CHLRE_05g232750v5 – non-specific serine/threonine protein kinase in Chlamydomonas reinhardtii

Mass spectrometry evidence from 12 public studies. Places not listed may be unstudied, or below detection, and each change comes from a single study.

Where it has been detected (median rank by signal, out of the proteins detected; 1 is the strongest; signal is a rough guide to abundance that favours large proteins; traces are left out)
• cultured cells | rank 1200 of 2700 (10 studies, middle half 1100 to 1400)

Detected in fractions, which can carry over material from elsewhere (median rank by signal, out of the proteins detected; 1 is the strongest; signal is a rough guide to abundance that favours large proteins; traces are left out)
• cultured cells, cilia | rank 170 of 820 (1 study)
• flagella, membrane and matrix | rank 150 of 560 (1 study)